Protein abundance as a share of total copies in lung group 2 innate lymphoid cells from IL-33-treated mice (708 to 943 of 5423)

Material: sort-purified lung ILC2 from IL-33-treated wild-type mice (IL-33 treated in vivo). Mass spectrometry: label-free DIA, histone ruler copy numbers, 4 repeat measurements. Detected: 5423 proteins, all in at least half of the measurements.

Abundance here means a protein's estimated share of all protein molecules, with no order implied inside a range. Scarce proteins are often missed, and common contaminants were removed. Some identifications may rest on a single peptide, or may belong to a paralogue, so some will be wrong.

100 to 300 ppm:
- ATP-binding cassette sub-family E member 1 (Abce1)
- 3-ketoacyl-CoA thiolase A, peroxisomal (Acaa1a)
- Very long-chain specific acyl-CoA dehydrogenase, mitochondrial (Acadvl)
- Aminoacyl tRNA synthase complex-interacting multifunctional protein 1 (Aimp1)
- Rho guanine nucleotide exchange factor 1 (Arhgef1)
- Sarcoplasmic/endoplasmic reticulum calcium ATPase 2 (Atp2a2)
- Sarcoplasmic/endoplasmic reticulum calcium ATPase 3 (Atp2a3)
- ATP synthase F(0) complex subunit j, mitochondrial (Atp5mj)
- Biliverdin reductase A (Blvra)
- eIF5-mimic protein 2 (Bzw1)
- Caspase-3 (Casp3)
- Caspase-8 (Casp8)
- Coiled-coil domain-containing protein 159 (Ccdc159)
- Hsp90 co-chaperone Cdc37 (Cdc37)
- Protein canopy homolog 2 (Cnpy2)
- Coatomer subunit alpha (Copa)
- Coronin-1B (Coro1b)
- Dihydropyrimidinase-related protein 1 (Crmp1)
- Cathepsin D (Ctsd)
- NADH-cytochrome b5 reductase 3 (Cyb5r3)
- Probable ATP-dependent RNA helicase DDX6 (Ddx6)
- H/ACA ribonucleoprotein complex subunit DKC1 (Dkc1)
- DnaJ homolog subfamily A member 1 (Dnaja1)
- Enoyl-CoA delta isomerase 1, mitochondrial (Eci1)
- Eukaryotic translation initiation factor 3 subunit G (Eif3g)
- Eukaryotic translation initiation factor 4E (Eif4e)
- Endoplasmic reticulum resident protein 29 (Erp29)
- Ena/VASP-like protein (Evl)
- Glutamine amidotransferase-like class 1 domain-containing protein 3, mitochondrial (Gatd3)
- Glucose-induced degradation protein 8 homolog (Gid8)
- GTPase, IMAP family member 7 (Gimap7)
- Guanine nucleotide-binding protein G(I)/G(S)/G(T) subunit beta-1 (Gnb1)
- Aspartate aminotransferase, cytoplasmic (Got1)
- Phospholipid hydroperoxide glutathione peroxidase GPX4 (Gpx4)
- Histone H3.3C (H3-5/H3-3a)
- Very-long-chain (3R)-3-hydroxyacyl-CoA dehydratase 3 (Hacd3)
- Histidine--tRNA ligase, cytoplasmic (Hars1)
- Signal peptide peptidase (Hm13)
- Interleukin enhancer-binding factor 2 (Ilf2)
- Inosine-5'-monophosphate dehydrogenase 2 (Impdh2)
- Galectin-3-binding protein (Lgals3bp)
- Leupaxin (Lpxn)
- U6 snRNA-associated Sm-like protein LSm4 (Lsm4)
- S-adenosylmethionine synthase isoform type-2 (Mat2a)
- Muscleblind-like protein 1 (Mbnl1)
- Asparagine--tRNA ligase, cytoplasmic (Nars1)
- NADH dehydrogenase [ubiquinone] 1 alpha subcomplex subunit 5 (Ndufa5)
- NADH dehydrogenase [ubiquinone] 1 alpha subcomplex subunit 7 (Ndufa7)
- NADH dehydrogenase [ubiquinone] 1 beta subcomplex subunit 4 (Ndufb4)
- NADH-ubiquinone oxidoreductase 75 kDa subunit, mitochondrial (Ndufs1)
- NADH dehydrogenase [ubiquinone] iron-sulfur protein 2, mitochondrial (Ndufs2)
- NADH dehydrogenase [ubiquinone] flavoprotein 1, mitochondrial (Ndufv1)
- NADH dehydrogenase [ubiquinone] flavoprotein 2, mitochondrial (Ndufv2)
- H/ACA ribonucleoprotein complex subunit 3 (Nop10)
- 2-oxoglutarate dehydrogenase complex component E1 (Ogdh)
- Polyadenylate-binding protein (Pabpc4)
- Programmed cell death protein 5 (Pdcd5)
- ATP-dependent 6-phosphofructokinase, platelet type (Pfkp)
- Placenta-specific gene 8 protein (Plac8)
- Protein phosphatase 1 regulatory subunit 7 (Ppp1r7)
- cAMP-dependent protein kinase type I-alpha regulatory subunit (Prkar1a)
- PC4 and SFRS1-interacting protein (Psip1)
- Proteasome subunit beta type-10 (Psmb10)
- 26S proteasome non-ATPase regulatory subunit 2 (Psmd2)
- Polypyrimidine tract-binding protein 3 (Ptbp3)
- Poly(U)-binding-splicing factor PUF60 (Puf60)
- Ras-related protein Rab-10 (Rab10)
- Ras-related protein Rab-1B (Rab1b)
- Ras-related protein Rab-21 (Rab21)
- Ran GTPase-activating protein 1 (Rangap1)
- RNA-binding protein 14 (Rbm14)
- RNA-binding protein 39 (Rbm39)
- Leukocyte elastase inhibitor A (Serpinb1a)
- Splicing factor 3B subunit 1 (Sf3b1)
- Splicing factor 3B subunit 6 (Sf3b6)
- Structural maintenance of chromosomes protein 4 (Smc4)
- Nuclear autoantigen Sp-100 (Sp100)
- Signal recognition particle receptor subunit beta (Srprb)
- Serine/arginine-rich splicing factor 4 (Srsf4)
- FACT complex subunit SSRP1 (Ssrp1)
- Succinate--CoA ligase [ADP-forming] subunit beta, mitochondrial (Sucla2)
- Succinate--CoA ligase [ADP/GDP-forming] subunit alpha, mitochondrial (Suclg1)
- FACT complex subunit SPT16 (Supt16h)
- Very-long-chain enoyl-CoA reductase (Tecr)
- Transmembrane emp24 domain-containing protein 2 (Tmed2)
- Transmembrane emp24 domain-containing protein 5 (Tmed5)
- Torsin-1A-interacting protein 1 (Tor1aip1)
- Tubulin beta-1 chain (Tubb1)
- Cytochrome b-c1 complex subunit 8 (Uqcrq)
- Tyrosine-protein kinase ZAP-70 (Zap70)
- Zyxin (Zyx)

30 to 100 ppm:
- Low molecular weight phosphotyrosine protein phosphatase (Acp1)
- Adenosine kinase (Adk)
- ADP-ribosylhydrolase ARH1 (Adprh)
- Adenylosuccinate lyase (Adsl)
- Adenylosuccinate synthetase isozyme 2 (Adss2)
- Aldo-keto reductase family 1 member A1 (Akr1a1)
- Aldehyde dehydrogenase, mitochondrial (Aldh2)
- Annexin A7 (Anxa7)
- Coatomer subunit delta (Arcn1)
- Rho GTPase-activating protein 45 (Arhgap45)
- Apoptosis regulator BAX (Bax)
- Bleomycin hydrolase (Blmh)
- Calumenin (Calu)
- Cullin-associated NEDD8-dissociated protein 1 (Cand1)
- Carbonyl reductase [NADPH] 1 (Cbr1)
- CUGBP Elav-like family member 2 (Celf2)
- Charged multivesicular body protein 4b (Chmp4b)
- Cysteine and histidine-rich domain-containing protein 1 (Chordc1)
- Chloride intracellular channel protein 4 (Clic4)
- Coatomer subunit beta (Copb1)
- Coatomer subunit beta' (Copb2)
- Cytochrome c oxidase subunit 5B, mitochondrial (Cox5b)
- Crk-like protein (Crkl)
- Exportin-2 (Cse1l)
- Cystatin-B (Cstb)
- Protein CTLA-2-alpha (Ctla2a)
- Cytochrome b-245 chaperone 1 (Cybc1)
- Dynactin subunit 2 (Dctn2)
- DNA damage-binding protein 1 (Ddb1)
- Dihydrolipoyllysine-residue succinyltransferase component of 2-oxoglutarate dehydrogenase complex, mitochondrial (Dlst)
- DnaJ homolog subfamily B member 11 (Dnajb11)
- Destrin (Dstn)
- 3-beta-hydroxysteroid-Delta(8),Delta(7)-isomerase (Ebp)
- Eukaryotic translation initiation factor 1A (Eif1a)
- Eukaryotic translation initiation factor 3 subunit C (Eif3c)
- Eukaryotic translation initiation factor 3 subunit D (Eif3d)
- Eukaryotic translation initiation factor 3 subunit F (Eif3f)
- Eukaryotic translation initiation factor 3 subunit M (Eif3m)
- Engulfment and cell motility protein 1 (Elmo1)
- Bifunctional glutamate/proline--tRNA ligase (Eprs1)
- Endoplasmic reticulum resident protein 44 (Erp44)
- Phenylalanine--tRNA ligase beta subunit (Farsb)
- Flap endonuclease 1 (Fen1)
- Protein FRG1 (Frg1)
- Glucose-6-phosphate 1-dehydrogenase X (G6pdx)
- Glycine--tRNA ligase (Gars1)
- Glia maturation factor beta (Gmfb)
- Eukaryotic peptide chain release factor GTP-binding subunit ERF3A (Gspt1)
- Glutathione S-transferase omega-1 (Gsto1)
- H-2 class II histocompatibility antigen, A-B alpha chain (H2-Aa)
- Heterogeneous nuclear ribonucleoprotein D-like (Hnrnpdl)
- Heat shock protein 105 kDa (Hsph1)
- Hypoxia up-regulated protein 1 (Hyou1)
- Isocitrate dehydrogenase [NADP], mitochondrial (Idh2)
- Antiviral innate immune response effector IFIT1 (Ifit1)
- MICOS complex subunit Mic60 (Immt)
- Inositol monophosphatase 2 (Impa2)
- Phosphatidylinositol 3,4,5-trisphosphate 5-phosphatase 1 (Inpp5d)
- Ubiquitin-like protein ISG15 (Isg15)
- Inosine triphosphate pyrophosphatase (Itpa)
- Voltage-gated potassium channel subunit beta-2 (Kcnab2)
- Killer cell lectin-like receptor subfamily G member 1 (Klrg1)
- Lymphocyte cytosolic protein 2 (Lcp2)
- Leucine-rich repeat flightless-interacting protein 1 (Lrrfip1)
- Mitogen-activated protein kinase kinase kinase 21 (Map3k21)
- Matrin-3 (Matr3)
- Myeloid cell nuclear differentiation antigen-like protein (Mndal)
- Methylthioribose-1-phosphate isomerase (Mri1)
- Protein misato homolog 1 (Msto1)
- Myb-binding protein 1A (Mybbp1a)
- Alpha-soluble NSF attachment protein (Napa)
- NADH dehydrogenase [ubiquinone] 1 alpha subcomplex subunit 10, mitochondrial (Ndufa10)
- NADH dehydrogenase [ubiquinone] 1 alpha subcomplex subunit 12 (Ndufa12)
- NADH dehydrogenase [ubiquinone] 1 beta subcomplex subunit 3 (Ndufb3)
- NADH dehydrogenase [ubiquinone] 1 beta subcomplex subunit 7 (Ndufb7)
- NADH dehydrogenase [ubiquinone] 1 beta subcomplex subunit 9 (Ndufb9)
- NADH dehydrogenase [ubiquinone] iron-sulfur protein 5 (Ndufs5)
- NADH dehydrogenase [ubiquinone] iron-sulfur protein 8, mitochondrial (Ndufs8)
- H/ACA ribonucleoprotein complex subunit 2 (Nhp2)
- ADP-sugar pyrophosphatase (Nudt5)
- Nuclear mitotic apparatus protein 1 (Numa1)
- Nuclear pore membrane glycoprotein 210 (Nup210)
- Obg-like ATPase 1 (Ola1)
- Polyadenylate-binding protein 2 (Pabpn1)
- Protein-arginine deiminase type-2 (Padi2)
- Protein-L-isoaspartate(D-aspartate) O-methyltransferase (Pcmt1)
- PEST proteolytic signal-containing nuclear protein (Pcnp)
- Prefoldin subunit 1 (Pfdn1)
- Prefoldin subunit 2 (Pfdn2)
- Membrane-associated progesterone receptor component 1 (Pgrmc1)
- Phosphatidylinositol transfer protein alpha isoform (Pitpna)
- Peptidyl-prolyl cis-trans isomerase H (Ppih)
- Serine/threonine-protein phosphatase PP1-alpha catalytic subunit (Ppp1ca)
- Peroxiredoxin-4 (Prdx4)
- Pre-mRNA-processing-splicing factor 8 (Prpf8)
- Peroxiredoxin-like 2A (Prxl2a)
- Proteasome subunit beta type-7 (Psmb7)
- 26S proteasome non-ATPase regulatory subunit 1 (Psmd1)
- 26S proteasome non-ATPase regulatory subunit 14 (Psmd14)
- 26S proteasome non-ATPase regulatory subunit 4 (Psmd4)
- 26S proteasome non-ATPase regulatory subunit 7 (Psmd7)
- Proteasome activator complex subunit 3 (Psme3)
- Serine/threonine-protein phosphatase 2A activator (Ptpa)
- Glycogen phosphorylase, brain form (Pygb)
- Dihydropteridine reductase (Qdpr)
- Ras-related protein Rab-18 (Rab18)
- Ras-related protein Rab-5C (Rab5c)
- UV excision repair protein RAD23 homolog B (Rad23b)
- Histone-binding protein RBBP7 (Rbbp7)
- Protein RER1 (Rer1)
- Oligoribonuclease, mitochondrial (Rexo2)
- Replication protein A 70 kDa DNA-binding subunit (Rpa1)
- Ribosomal protein S6 kinase alpha-3 (Rps6ka3)
- Ribosomal L1 domain-containing protein 1 (Rsl1d1)
- RNA transcription, translation and transport factor protein (RTRAF)
- Signal peptidase complex catalytic subunit SEC11C (Sec11c)
- Vesicle-trafficking protein SEC22b (Sec22b)
- Protein transport protein Sec61 subunit alpha isoform 1 (Sec61a1)
- Splicing factor 3A subunit 1 (Sf3a1)
- Splicing factor 3A subunit 3 (Sf3a3)
- Splicing factor 3B subunit 2 (Sf3b2)
- Sideroflexin-1 (Sfxn1)
- Mitochondrial adenyl nucleotide antiporter SLC25A24 (Slc25a24)
- U5 small nuclear ribonucleoprotein 200 kDa helicase (Snrnp200)
- U2 small nuclear ribonucleoprotein B'' (Snrpb2)
- Sp110 nuclear body protein (Sp110)
- Signal peptidase complex subunit 1 (Spcs1)
- Serine/arginine-rich splicing factor 10 (Srsf10)
- Serine/threonine-protein kinase 24 (Stk24)
- Serine/threonine-protein kinase 4 (Stk4)
- Serine-threonine kinase receptor-associated protein (Strap)
- Protein SGT1 homolog (Sugt1)
- Thyroid hormone receptor-associated protein 3 (Thrap3)
- Voltage-gated monoatomic cation channel TMEM109 (Tmem109)
- Transmembrane protein 14C (Tmem14c)
- Mitochondrial import receptor subunit TOM34 (Tomm34)
- DNA topoisomerase 1 (Top1)
- DNA topoisomerase 2-beta (Top2b)
- Trafficking protein particle complex subunit 12 (Trappc12)
- Ubiquitin carboxyl-terminal hydrolase isozyme L5 (Uchl5)
- Ubiquitin carboxyl-terminal hydrolase 5 (Usp5)
- Vesicle-associated membrane protein-associated protein A (Vapa)
- Vacuolar protein sorting-associated protein 29 (Vps29)
- Tryptophan--tRNA ligase, cytoplasmic (Wars1)
- Tyrosine--tRNA ligase, cytoplasmic (Yars1)